Title: PARVG, Gamma-parvin, Homo sapiens [Q9HBI0]

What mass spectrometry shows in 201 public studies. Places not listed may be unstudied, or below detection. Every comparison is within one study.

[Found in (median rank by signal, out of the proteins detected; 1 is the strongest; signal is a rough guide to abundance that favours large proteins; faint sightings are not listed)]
• circulating osteoprogenitor cells [#530 of 2900 (1 study)]
• iPSC-derived microglia [#730 of 4800 (4 studies, 420 to 1300)]
• mobilized peripheral blood CD34+ cells [#1000 of 8300 (1 study)]
• leukemic stem/progenitor cells [#1000 of 7800 (1 study)]
• THP-1 macrophages (Homo sapiens with Vaccinia virus) [#1000 of 7200 (1 study)]
• neutrophils [#680 of 3100 (4 studies, 530 to 1600)]
• microglia [#1100 of 7200 (1 study)]
• blood neutrophils [#820 of 3800 (9 studies, middle half 730 to 890)]
• iPSC-derived macrophages [#900 of 4500 (4 studies, 750 to 1500)]
• MM6 cells [#1100 of 5900 (1 study)]
• ML-2 cells [#1100 of 5800 (1 study)]
• THP-1 macrophages [#1000 of 4800 (9 studies, middle half 850 to 1400)]
• AML blasts [#1100 of 5800 (2 studies, 760 to 1500)]
• sputum [#800 of 2600 (1 study)]
• mature monocyte-derived dendritic cells [#990 of 3800 (1 study)]
• monocytes (Homo sapiens with Zika virus) [#870 of 2800 (1 study)]
• monocyte-derived macrophages [#1100 of 4300 (9 studies, middle half 620 to 1600)]
• MOLM-13 cells [#1300 of 5800 (3 studies, 1200 to 1500)]
• Mono-Mac-6 cells [#1300 of 6000 (1 study)]
• EOL-1 cells [#1300 of 5900 (1 study)]
• SKM-1 cells [#1300 of 6000 (1 study)]
• mature monocyte-derived dendritic cells (Homo sapiens with human herpesvirus 1) [#1100 of 3800 (1 study)]
• CD4+ CAR-T cells [#1300 of 5100 (1 study)]
• THP-1 cells [#1300 of 5500 (14 studies, middle half 1200 to 1700)]
• monocytes [#980 of 2900 (4 studies, 400 to 2000)]
• low-density neutrophils [#1000 of 3200 (1 study)]
• ME-1 cells [#1400 of 5800 (1 study)]
• THP-1 cells (Homo sapiens with Semliki Forest virus) [#1300 of 4900 (1 study)]
• monocyte-derived mature dendritic cells [#1200 of 3900 (1 study)]
• RS4;11 cells [#1400 of 5800 (1 study)]
• MV4-11 cells [#1500 of 6700 (5 studies, 1100 to 2800)]
• CD8+ CAR-T cells [#1500 of 6400 (1 study)]
• CD8+ T cells [#890 of 2100 (1 study)]
• monocyte-derived mature dendritic cells (Homo sapiens with Human alphaherpesvirus 1) [#1200 of 3900 (1 study)]
• tumor-associated macrophages [#1300 of 4700 (2 studies, 830 to 1800)]
• SD-1 cells [#1600 of 5700 (1 study)]
• PL-21 cells [#1600 of 5700 (1 study)]
• KG-1 cells [#1600 of 6000 (1 study)]
• CD4+ T cells [#1800 of 7700 (3 studies, 1600 to 4100)]
• memory T cells [#1600 of 5500 (1 study)]
• monocyte-derived mature dendritic cells (Homo sapiens with Human alphaherpesvirus 2) [#1300 of 3900 (1 study)]
• OCI-AML5 cells [#1700 of 5900 (1 study)]
• PLB-985 cells [#1700 of 5900 (1 study)]
• SIG-M5 cells [#1700 of 5800 (1 study)]
• AML cells [#1800 of 5800 (4 studies, 1200 to 3200)]
• NB4 cells [#1600 of 4900 (2 studies)]
• T cells [#1400 of 3700 (5 studies, 880 to 2200)]
• peripheral blood mononuclear cells [#1800 of 5900 (5 studies, 570 to 2800)]
• gingival crevicular fluid (Homo sapiens with microbial community) [#1200 of 2500 (1 study)]
• B cells [#1000 of 2000 (1 study)]
• KG-1a cells [#1800 of 6000 (1 study)]
• intermediate monocytes [#1500 of 4100 (1 study)]
• HMy2.C1R cells [#2100 of 7700 (1 study)]
• naive T cells [#1800 of 5400 (1 study)]
• mature monocyte-derived dendritic cells (Homo sapiens with human herpesvirus 2) [#1500 of 3800 (1 study)]
• LOUCY cells [#1500 of 3600 (1 study)]
• macrophages [#1500 of 3600 (2 studies, 1100 to 1900)]
• U937 cells [#1900 of 5400 (6 studies, 1600 to 2800)]
• bronchoalveolar lavage fluid [#1500 of 3200 (2 studies, 540 to 2400)]
• THP-1 cells (Homo sapiens with Mycobacterium marinum) [#1500 of 3100 (1 study)]
• peripheral blood leukemia cells [#2000 of 5600 (3 studies, 1800 to 2100)]
• naive B cells [#1100 of 1800 (1 study)]
• colon organoids [#2200 of 6800 (1 study)]
• pelvis [#2000 of 5400 (1 study)]
• MOLT-4 cells [#2200 of 6100 (1 study)]
• Kasumi-1 cells [#2000 of 5000 (2 studies, 1800 to 2200)]
• Jurkat cells [#2200 of 6300 (16 studies, middle half 1800 to 2800)]
• CD34+ bone marrow cells [#1800 of 4100 (1 study)]
• monocyte-derived dendritic cells [#1300 of 2100 (1 study)]
• activated CD4+ T cells [#1700 of 3400 (1 study)]
• vertebra bone marrow [#2100 of 5400 (1 study)]
• thymus [#1600 of 3100 (1 study)]
• bone marrow leukemic blasts [#1400 of 2200 (1 study)]
• blood platelets [#1800 of 3700 (2 studies, 1500 to 2100)]
• TEX cells [#2500 of 6800 (1 study)]
• U1 cells (Homo sapiens with Human immunodeficiency virus 1) [#2400 of 6400 (1 study)]
• SEM cells [#2700 of 8100 (1 study)]
• OCI-AML3 cells [#2000 of 4300 (3 studies, 1300 to 2400)]
• induced regulatory T cells [#1800 of 3500 (1 study)]
• peripheral blood leukocytes [#2000 of 4100 (1 study)]
• liver metastasis [#2700 of 7000 (1 study)]
• peripheral blood AML blasts [#2400 of 5500 (1 study)]
• vertebra [#2400 of 5700 (1 study)]
• MUTZ-3 cells [#2100 of 4200 (1 study)]
• skin-derived mast cells [#2100 of 4100 (1 study)]
• OCI-AML2 cells [#2400 of 5200 (2 studies, 1800 to 3000)]
• lung tumor [#2700 of 6600 (3 studies, 1900 to 3100)]
• U2OS cells [#2800 of 6700 (10 studies, middle half 2400 to 3500)]
• tonsil [#2500 of 5000 (1 study)]
• adipose tissue mast cells [#1900 of 3000 (1 study)]
• platelets [#2200 of 3800 (2 studies, 2000 to 2300)]
• carotid atherosclerotic plaque [#2400 of 4400 (1 study)]
• CD8+ T cell clones [#1900 of 2800 (1 study)]
• SET-2 cells [#2700 of 5900 (1 study)]
• chronic lymphocytic leukemia cells [#2200 of 3800 (3 studies, 2000 to 2400)]
• MOLT-16 cells [#2100 of 3400 (1 study)]
• pleura [#2700 of 5500 (1 study)]
• HL-60 cells [#2800 of 5700 (3 studies, 1700 to 3500)]
• skin mast cells [#2000 of 2900 (1 study)]
• pelvis bone marrow [#2800 of 5500 (1 study)]
• PEER cells [#2200 of 3400 (1 study)]
• CD4+CCR6+ T cells [#2700 of 5000 (1 study)]
• NALM-6 cells [#3400 of 8100 (1 study)]
• T2 cells [#2600 of 4700 (1 study)]
• pancreatic tumor [#3500 of 8200 (2 studies, 2400 to 4500)]
• CCRF-CEM cells [#2300 of 3600 (1 study)]
• acute myeloid leukemia cells [#2500 of 4300 (1 study)]
• ERα-CALUX cells [#2700 of 4700 (1 study)]
• endometrium [#2600 of 4000 (1 study)]
• JeKo-1 cells [#3100 of 5500 (1 study)]
• skull [#3000 of 5100 (1 study)]
• CD34+ hematopoietic stem/progenitor cells [#3600 of 7000 (1 study)]
• colorectal tumor [#4000 of 8000 (2 studies, 3500 to 4500)]
• UT-7 cells [#3500 of 5900 (1 study)]
• bile duct [#3100 of 4600 (1 study)]
• skin [#3400 of 5400 (1 study)]
• synovial membrane [#3900 of 7000 (1 study)]
• melanoma [#4100 of 7300 (1 study)]
• ovarian tumor [#4400 of 7300 (3 studies, 4200 to 4900)]
• T-ALL cells [#4700 of 7500 (1 study)]
• liver [#4600 of 7000 (3 studies, 3000 to 4900)]
• lung [#5200 of 8800 (3 studies, 3300 to 5300)]
• lymphoma cell lines [#5500 of 9100 (1 study)]
• SK-N-BE(2) cells [#5200 of 7600 (1 study)]
• KBM-7 cells [#5200 of 7500 (1 study)]
• head and neck squamous cell carcinoma tumor [#5900 of 9200 (1 study)]

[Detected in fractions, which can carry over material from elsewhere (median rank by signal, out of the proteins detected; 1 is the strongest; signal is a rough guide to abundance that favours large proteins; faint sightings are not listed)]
• P493-6 cells, membranes [#260 of 2700 (1 study)]

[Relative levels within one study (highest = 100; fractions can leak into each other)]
• haematopoietic and lymphoid cancer cell lines 100, thyroid cancer cells 18, prostate cancer cell lines 14, autonomic ganglia cancer cell lines 13, down to esophagus cancer cell lines 9
• Kupffer cells 100
• MM1 cells 100, MM6 cells 90, ML-2 cells 87, THP-1 cells 86, down to HEL92.1.7 cells 6
• TALL-104 cells 100, BE-13 cells 100, PEER cells 97, COG-LL-355h cells 89, down to MN-60 cells 16
• U2OS cells 100, RPE1 cells 4, HEK293T cells 4, HCT116 cells 3
• NOMO-1 cells 100, MOLM-16 cells 72, K562 cells 21

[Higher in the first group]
• COVID-19 patients vs healthy controls, in high-abundance-protein-depleted serum from adult humans: 1.8-fold (n=7)
• triple-negative breast tumor vs matched adjacent non-tumor tissue, in surgically resected breast tissue from patients with triple-negative breast cancer: 1.9-fold (n=9)
• autoimmune hepatitis vs metabolic dysfunction-associated steatotic liver disease, in liver tissue of adults: 1.7-fold (n=15)
• M2c (M-CSF, then IL-10) vs M1 (GM-CSF, then LPS and IFN-γ), in primary human monocyte-derived macrophages differentiated in vitro from blood CD14+ monocytes: 2.5-fold (n=4)
• DOT1L inhibitor plus EZH2 inhibitor vs DMSO, in human OCI-Ly18 diffuse large B cell lymphoma cells: quantified only in Combination (n=4)
• DOT1L inhibitor plus EZH2 inhibitor vs DMSO, in human OCI-Ly8 diffuse large B cell lymphoma cells: 1.7-fold (n=4)
• CTCF degradation by IAA (48 h) vs untreated, in human SEM B-cell acute lymphoblastic leukemia cells carrying an auxin-inducible degron on CTCF: 1.4-fold (n=3)
• periprosthetic joint infection vs non-infectious arthroplasty failure, in sonicate fluid from arthroplasty components removed at revision surgery from people: 2.1-fold (n=24)
• IFN-γ (24 h) vs untreated control at 24 h, in human U-2 OS osteosarcoma cells: 6.4-fold (n=3)

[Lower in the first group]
• adrenocortical tumour vs normal adrenal tissue, in adrenal gland tissue from children: 1.5-fold (n=32)
• tazemetostat vs DMSO, wild-type HIV-1 infection, in human CD4+ T cells infected in vitro with wild-type HIV-1: 1.7-fold (n=6)
• LIN28B siRNA vs non-targeting control siRNA, in human Daoy medulloblastoma cells: 2.6-fold (n=3)
• primary ciliary dyskinesia vs cystic fibrosis before therapy, in sputum of adults and adolescents: 1.6-fold (n=29)
• chronic vs acute stimulation at day 6, in in vitro stimulated primary human T cells: 2.1-fold (n=3)
• chronic vs acute stimulation at day 8, in in vitro stimulated primary human T cells: 2.1-fold (n=3)
• TNF plus cycloheximide (24 h) vs before treatment, in culture supernatant of human THP-1 cells: 1.5-fold (n=4)

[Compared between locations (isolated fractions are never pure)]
• nucleus vs cytosol, resting cells, in Homo sapiens CD4+ T cells: 6.2-fold lower (n=3)
• membrane/organelle fraction vs cytosol, resting cells, in Homo sapiens CD4+ T cells: 3.5-fold lower (n=3)
• 100,000 g pellet vs 10,000 g pellet, in extracellular vesicles from conditioned medium of human Jurkat cells: 2.6-fold higher (n=3)
• monocytes vs CD8+ T cells, in Homo sapiens: 3.1-fold higher (n=4)
• skull vs pelvis, in Homo sapiens: 1.7-fold lower (n=15)